Title: Vibrio natriegens at 37 °C: intermediate versus lowest salinity

Vibrio natriegens is a fast-growing salt-marsh bacterium being developed for synthetic biology. Cultures grown in bioreactors at 37 °C at an intermediate salinity setting (S300) were compared with cultures at the lowest setting (S0) at the first sampling point. Many bacteria make siderophores, small iron-chelating molecules, and import them through outer-membrane receptors when iron is scarce.

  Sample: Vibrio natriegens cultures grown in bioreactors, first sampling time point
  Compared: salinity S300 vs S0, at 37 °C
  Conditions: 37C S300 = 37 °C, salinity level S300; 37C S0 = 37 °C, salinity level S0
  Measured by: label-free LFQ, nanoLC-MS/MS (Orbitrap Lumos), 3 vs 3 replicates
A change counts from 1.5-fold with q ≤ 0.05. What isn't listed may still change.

Of 521 proteins tested, 1 was higher and 9 lower in “37C S300” than in “37C S0”.

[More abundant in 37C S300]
gene_name	protein_name	factor	replicates_agreeing
BA894_08440	Glycine betaine ABC transporter substrate-binding protein	11-fold	3/3

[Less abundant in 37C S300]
gene	protein	factor	replicates_agreeing
BA894_04960	Colicin I receptor	37-fold	3/3
BA894_04945	Non-ribosomal peptide synthetase	18-fold	2/2
potD	Putrescine-binding periplasmic protein	11-fold	2/2
BA894_19325	Ligand-gated channel	4.6-fold	3/3
BA894_18435	Ligand-gated channel	4.5-fold	3/3
BA894_10730	Ferrichrome-iron receptor	4-fold	3/3
BA894_08055	Aminopeptidase N	3.3-fold	3/3
BA894_13730	Aspartokinase	3.3-fold	3/3
BA894_17335	Uncharacterized protein	2.7-fold	3/3

Most of the proteins that fall are iron-acquisition machinery: a colicin I receptor, a non-ribosomal peptide synthetase of siderophore synthesis, ligand-gated channels and a ferrichrome-iron receptor. These are high in the low-salt cultures at 37 °C but not in low-salt cultures at 20 or 30 °C, so the effect reflects a combination of temperature and salinity rather than salt alone.